## Tango5 FI17817p1 in Drosophila melanogaster

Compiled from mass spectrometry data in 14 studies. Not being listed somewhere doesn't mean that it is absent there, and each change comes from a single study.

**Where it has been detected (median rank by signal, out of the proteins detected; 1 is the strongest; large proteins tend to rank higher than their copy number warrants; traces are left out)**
male accessory gland: no. 900 of 1500 (1 study)
S2R+ cells: no. 1800 of 4200 (1 study)
prepupa: no. 2600 of 6900 (1 study)
larva: no. 2400 of 5100 (2 studies, 1500 to 3300)
head: no. 2500 of 5300 (3 studies, 2400 to 2500)
testis: no. 2900 of 5700 (1 study)
whole body: no. 2800 of 4900 (2 studies, 2200 to 3500)

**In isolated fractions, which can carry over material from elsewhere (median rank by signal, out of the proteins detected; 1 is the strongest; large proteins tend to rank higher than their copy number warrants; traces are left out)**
Kc167 cells, nucleus: no. 420 of 3600 (1 study)
S2 cells, lipid droplets: no. 770 of 4100 (1 study)

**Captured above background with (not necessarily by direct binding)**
Golgi Mgat2-TurboID vs lacZ without TurboID, in NeutrAvidin pull-downs of biotinylated proteins from fat body of Drosophila melanogaster larvae 6 h after wing imaginal disc ablation: 2.1× (n=3)
cytosolic V5-TurboID vs lacZ without TurboID, in NeutrAvidin pull-downs of biotinylated proteins from fat body of Drosophila melanogaster larvae 0 h after wing imaginal disc ablation: 2.6× (n=3)
cytosolic V5-TurboID vs lacZ without TurboID, in NeutrAvidin pull-downs of biotinylated proteins from fat body of non-ablated Drosophila melanogaster larvae, sampled at the 0 h time point: 10× (n=3)
Golgi Mgat2-TurboID vs lacZ without TurboID, in NeutrAvidin pull-downs of biotinylated proteins from fat body of non-ablated Drosophila melanogaster larvae, sampled at the 6 h time point: 7.3× (n=3)
active TurboID-Rab2 Q65L vs inactive TurboID-Rab2 S20N, in streptavidin pull-downs of biotinylated proteins from flies with pan-neuronal expression of TurboID-Rab2: 2.1× (n=4)
dSTING-MiniTurbo pull-down vs EGFP control, in streptavidin pull-downs of biotinylated proteins from Drosophila S2 cells: 9.1× (n=6)